Title: KANK2 (KN motif and ankyrin repeat domains 2) in Chlorocebus sabaeus

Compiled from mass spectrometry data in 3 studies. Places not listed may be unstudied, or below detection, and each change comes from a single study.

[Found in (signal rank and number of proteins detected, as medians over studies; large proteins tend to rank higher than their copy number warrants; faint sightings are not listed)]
- COS-7 cells	no. 1900 of 7900 (1 study)
- Vero E6 cells	no. 1700 of 4000 (1 study)
- Vero E6 cells (Chlorocebus sabaeus with Severe acute respiratory syndrome coronavirus 2)	no. 1900 of 4300 (2 studies, 1500 to 2300)